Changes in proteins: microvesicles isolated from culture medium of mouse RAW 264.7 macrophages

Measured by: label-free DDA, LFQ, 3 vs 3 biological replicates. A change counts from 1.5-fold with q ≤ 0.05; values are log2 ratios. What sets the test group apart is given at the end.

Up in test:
• Rplp1, Large ribosomal subunit protein P1	+2.3, 3/3 agree
• Spp1, Osteopontin	+2.1, 3/3 agree
• Slc1a5, Neutral amino acid transporter B(0)	+2.0, 3/3 agree
• Hist1h2ap/H2ac6/H2ac8/…, Histone H2A type 1-P	+2.0, 3/3 agree
• Sqstm1, Sequestosome-1	+1.7, 3/3 agree
• Ifitm3, Interferon-induced transmembrane protein 3	+1.7, 3/3 agree
• Slc38a2, Sodium-coupled neutral amino acid symporter 2	+1.7, 3/3 agree
• Sdc4, Syndecan-4	+1.6, 3/3 agree
• Tfrc, Transferrin receptor protein 1	+1.5, 3/3 agree
• Creg1, Protein CREG1	+1.4, 3/3 agree
• Tpt1, Translationally-controlled tumor protein	+1.1, 3/3 agree
• Alcam, CD166 antigen	+1.1, 3/3 agree
• Slc3a2, Amino acid transporter heavy chain SLC3A2	+1.1, 3/3 agree
• Ctsb, Cathepsin B	+1.0, 3/3 agree
• Arhgdib, Rho GDP-dissociation inhibitor 2	+1.0, 3/3 agree
• Lamtor5, Ragulator complex protein LAMTOR5	+1.0, 3/3 agree
• Atp1b3, Sodium/potassium-transporting ATPase subunit beta-3	+1.0, 3/3 agree
• Banf1, Barrier-to-autointegration factor	+1.0, 2/2 agree
• Slc2a1, Solute carrier family 2, facilitated glucose transporter member 1	+1.0, 3/3 agree
• Lgals3bp, Galectin-3-binding protein	+1.0, 3/3 agree
• Cd44, CD44 antigen	+0.9, 3/3 agree
• Plxnb2, Plexin-B2	+0.9, 3/3 agree
• Lamtor1, Ragulator complex protein LAMTOR1	+0.9, 3/3 agree
• Sirpa, Tyrosine-protein phosphatase non-receptor type substrate 1	+0.9, 3/3 agree
• Bsg, Basigin	+0.8, 3/3 agree
• Itgam, Integrin alpha-M	+0.8, 3/3 agree
• Slc7a5, Large neutral amino acids transporter small subunit 1	+0.8, 3/3 agree
• Slc16a1, Monocarboxylate transporter 1	+0.8, 3/3 agree
• Fcer1g, High affinity immunoglobulin epsilon receptor subunit gamma	+0.8, 3/3 agree
• Lyn, Tyrosine-protein kinase Lyn	+0.8, 3/3 agree
• Cd14, Monocyte differentiation antigen CD14	+0.8, 3/3 agree
• Cd180, CD180 antigen	+0.8, 3/3 agree
• Atp1a1, Sodium/potassium-transporting ATPase subunit alpha-1	+0.8, 3/3 agree
• S100a10, Protein S100-A10	+0.8, 3/3 agree
• Gnai2, Guanine nucleotide-binding protein G(i) subunit alpha-2	+0.8, 3/3 agree
• Lamp1, Lysosome-associated membrane glycoprotein 1	+0.8, 3/3 agree
• M6pr, Cation-dependent mannose-6-phosphate receptor	+0.8, 3/3 agree
• Anp32b, Acidic leucine-rich nuclear phosphoprotein 32 family member B	+0.7, 3/3 agree
• Cdk1, Cyclin-dependent kinase 1	+0.7, 3/3 agree
• Msr1, Macrophage scavenger receptor types I and II	+0.7, 3/3 agree
• Rplp2, Large ribosomal subunit protein P2	+0.7, 3/3 agree
• Rab7a, Ras-related protein Rab-7a	+0.7, 3/3 agree
• Ptprc, Receptor-type tyrosine-protein phosphatase C	+0.7, 3/3 agree
• Gnai3, Guanine nucleotide-binding protein G(i) subunit alpha-3	+0.7, 3/3 agree
• Anxa3, Annexin A3	+0.7, 3/3 agree
• Lgals1, Galectin-1	+0.7, 3/3 agree
• Slco4a1, Solute carrier organic anion transporter family member 4A1	+0.7, 3/3 agree
• Ptpra, Receptor-type tyrosine-protein phosphatase alpha	+0.7, 3/3 agree
• Psap, Prosaposin	+0.7, 3/3 agree
• Itgb2, Integrin beta-2	+0.7, 3/3 agree
• Cd36, Platelet glycoprotein 4	+0.7, 3/3 agree
• Stom, Stomatin	+0.7, 3/3 agree
• Nptn, Neuroplastin	+0.7, 3/3 agree
• Raet1b, Retinoic acid early-inducible protein 1-beta	+0.6, 3/3 agree
• H2-D1, H-2 class I histocompatibility antigen, D-D alpha chain	+0.6, 3/3 agree
• Ca2, Carbonic anhydrase 2	+0.6, 3/3 agree
• S100a11, Protein S100-A11	+0.6, 3/3 agree
• Evi2b, Protein EVI2B	+0.6, 3/3 agree
• Nap1l1, Nucleosome assembly protein 1-like 1	+0.6, 3/3 agree
• Stx7, Syntaxin-7	+0.6, 3/3 agree
• Tcirg1, V-type proton ATPase subunit a	+0.6, 3/3 agree
• Nras/Hras/Kras, GTPase NRas	+0.6, 3/3 agree
• Cybb, NADPH oxidase 2	+0.6, 3/3 agree
• Dsp, Desmoplakin	+0.6, 3/3 agree
• Dhx15, ATP-dependent RNA helicase DHX15	+0.6, 3/3 agree
• Atp6v1c1, V-type proton ATPase subunit C 1	+0.6, 3/3 agree

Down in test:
• Mki67, Proliferation marker protein Ki-67	-3.1, 3/3 agree
• Numa1, Nuclear mitotic apparatus protein 1	-2.0, 2/2 agree
• Tpr, Nucleoprotein TPR	-1.8, 3/3 agree
• Nucks1, Nuclear ubiquitous casein and cyclin-dependent kinase substrate 1	-1.3, 2/2 agree
• Lyz2, Lysozyme C-2	-1.1, 3/3 agree
• Ybx3, Y-box-binding protein 3	-1.1, 3/3 agree
• Sdhb, Succinate dehydrogenase [ubiquinone] iron-sulfur subunit, mitochondrial	-1.1, 3/3 agree
• Rps19, Small ribosomal subunit protein eS19	-1.1, 3/3 agree
• Fh, Fumarate hydratase, mitochondrial	-1.1, 3/3 agree
• Acadl, Long-chain specific acyl-CoA dehydrogenase, mitochondrial	-1.0, 3/3 agree
• Nono, Non-POU domain-containing octamer-binding protein	-1.0, 3/3 agree
• H1-5, Histone H1.5	-1.0, 3/3 agree
• Pdia3, Protein disulfide-isomerase A3	-1.0, 3/3 agree
• Eif4a3, Eukaryotic initiation factor 4A-III	-0.9, 3/3 agree
• Nme1, Nucleoside diphosphate kinase A	-0.9, 3/3 agree
• Hyou1, Hypoxia up-regulated protein 1	-0.9, 3/3 agree
• Dnajc3, DnaJ homolog subfamily C member 3	-0.9, 3/3 agree
• H1-4, Histone H1.4	-0.9, 3/3 agree
• Atp5f1a, ATP synthase F(1) complex subunit alpha, mitochondrial	-0.9, 3/3 agree
• H4c1, Histone H4	-0.9, 3/3 agree
• H1-0, Histone H1.0	-0.8, 3/3 agree
• H1-2, Histone H1.2	-0.8, 3/3 agree
• Suclg1, Succinate--CoA ligase [ADP/GDP-forming] subunit alpha, mitochondrial	-0.8, 3/3 agree
• Pdia6, Protein disulfide-isomerase A6	-0.8, 3/3 agree
• Phb1, Prohibitin 1	-0.8, 3/3 agree
• Erp29, Endoplasmic reticulum resident protein 29	-0.8, 3/3 agree
• Ppib, Peptidyl-prolyl cis-trans isomerase B	-0.8, 3/3 agree
• Hmgb1, High mobility group protein B1	-0.8, 3/3 agree
• H1-1, Histone H1.1	-0.8, 3/3 agree
• Thrap3, Thyroid hormone receptor-associated protein 3	-0.8, 3/3 agree
• Rcc2, Protein RCC2	-0.8, 3/3 agree
• Csde1, Cold shock domain-containing protein E1	-0.8, 3/3 agree
• Ybx1, Y-box-binding protein 1	-0.7, 3/3 agree
• Dld, Dihydrolipoyl dehydrogenase, mitochondrial	-0.7, 3/3 agree
• Glud1, Glutamate dehydrogenase 1, mitochondrial	-0.7, 3/3 agree
• Pdia4, Protein disulfide-isomerase A4	-0.7, 3/3 agree
• Hibadh, 3-hydroxyisobutyrate dehydrogenase, mitochondrial	-0.7, 3/3 agree
• Uqcrc2, Cytochrome b-c1 complex subunit 2, mitochondrial	-0.7, 3/3 agree
• Rpsa, Small ribosomal subunit protein uS2	-0.7, 3/3 agree
• Sarnp, SAP domain-containing ribonucleoprotein	-0.7, 2/2 agree
• Hp1bp3, Heterochromatin protein 1-binding protein 3	-0.7, 3/3 agree
• H1-3, Histone H1.3	-0.7, 2/2 agree
• Suclg2, Succinate--CoA ligase [GDP-forming] subunit beta, mitochondrial	-0.7, 3/3 agree
• Hmgb2, High mobility group protein B2	-0.7, 3/3 agree
• Rps20, Small ribosomal subunit protein uS10	-0.7, 2/2 agree
• Hsp90b1, Endoplasmin	-0.7, 3/3 agree
• H2az2/H2az1, Histone H2A.V	-0.7, 3/3 agree
• Capg, Macrophage-capping protein	-0.7, 3/3 agree
• Aldh2, Aldehyde dehydrogenase, mitochondrial	-0.6, 3/3 agree
• Chchd2, Coiled-coil-helix-coiled-coil-helix domain-containing protein 2	-0.6, 3/3 agree
• Bclaf1, Bcl-2-associated transcription factor 1	-0.6, 3/3 agree
• Kif23, Kinesin-like protein KIF23	-0.6, 2/2 agree
• Rrs1, Ribosome biogenesis regulatory protein homolog	-0.6, 2/2 agree
• Hnrnpd, Heterogeneous nuclear ribonucleoprotein D0	-0.6, 3/3 agree
• Hnrnpm, Heterogeneous nuclear ribonucleoprotein M	-0.6, 3/3 agree
• Cst3, Cystatin-C	-0.6, 3/3 agree
• Arpc3, Actin-related protein 2/3 complex subunit 3	-0.6, 3/3 agree
• Rpl36a, Large ribosomal subunit protein eL42	-0.6, 3/3 agree
• Tbca, Tubulin-specific chaperone A	-0.6, 3/3 agree

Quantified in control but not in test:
• Lyrm4, LYR motif-containing protein 4	3/3 replicates
• Dlst, Dihydrolipoyllysine-residue succinyltransferase component of 2-oxoglutarate dehydrogenase complex, mitochondrial	3/3 replicates
• Mrps26, Small ribosomal subunit protein mS26	3/3 replicates
• Acadm, Medium-chain specific acyl-CoA dehydrogenase, mitochondrial	3/3 replicates
• Atp6v1e1, V-type proton ATPase subunit E 1	3/3 replicates

The two groups: Mycobacterium abscessus infection vs uninfected. Mycobacterium abscessus is a fast-growing nontuberculous mycobacterium that causes lung infections, mainly in people with cystic fibrosis or chronic lung disease, and it survives inside macrophages. Mouse RAW 264.7 macrophages were infected with it for 4 hours, washed, and kept for 72 hours in vesicle-depleted medium. Microvesicles shed into the medium were then pelleted by differential centrifugation and compared with vesicles from uninfected cells by label-free mass spectrometry. Only mouse proteins are considered.

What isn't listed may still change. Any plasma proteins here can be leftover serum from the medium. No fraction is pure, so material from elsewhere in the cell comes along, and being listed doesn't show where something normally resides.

Plasma-membrane nutrient transporters (Slc1a5, Slc38a2, Slc3a2, Slc7a5, Slc2a1), the transferrin receptor and the interferon-induced Ifitm3 are higher in vesicles from infected cells, along with osteopontin, a protein strongly induced in macrophages by mycobacteria. Histones, ER-lumen chaperones and mitochondrial enzymes tend to be lower, so part of the difference may reflect how much intracellular material the vesicle pellet carries rather than selective cargo loading. The large drop in Ki-67 fits reduced proliferation of infected cells.